## Uncharacterized protein F10E9.4 (F10E9.4), Caenorhabditis elegans [P34398]

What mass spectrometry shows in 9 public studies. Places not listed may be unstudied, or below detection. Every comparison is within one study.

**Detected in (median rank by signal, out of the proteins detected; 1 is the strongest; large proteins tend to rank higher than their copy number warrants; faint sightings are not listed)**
gonad | no. 1300 of 2500 (1 study)
young adult | no. 2600 of 5200 (2 studies, 2100 to 3100)
L4 larva | no. 3100 of 6000 (1 study)
whole body | no. 3200 of 5200 (4 studies, 2700 to 3600)
whole organism | no. 3400 of 5300 (1 study)

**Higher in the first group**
tif-1A RNAi vs control RNAi at adult day 12 — whole adult Caenorhabditis elegans worms fed E. coli HT115 — 1.7-fold (n=5)
ncl-1 RNAi vs control RNAi at adult day 6 — whole adult Caenorhabditis elegans worms fed E. coli HT115 — 1.6-fold (n=5)
ncl-1 RNAi vs control RNAi at adult day 12 — whole adult Caenorhabditis elegans worms fed E. coli HT115 — 3-fold (n=5)

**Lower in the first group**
adult day 12 vs adult day 2, both control RNAi — whole adult Caenorhabditis elegans worms fed E. coli HT115 — 2.7-fold (n=5)

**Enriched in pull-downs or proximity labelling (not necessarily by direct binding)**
UFD-3 TurboID pull-down vs no TurboID control — streptavidin pull-downs from Caenorhabditis elegans worms — quantified only in UFD-3 TurboID (n=3)

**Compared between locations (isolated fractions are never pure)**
gonad vs intestine, single-worm tissue — Caenorhabditis elegans — 7.7-fold higher (n=6)
gonad vs intestine, tissue pooled from five worms — Caenorhabditis elegans — 4.2-fold higher (n=4)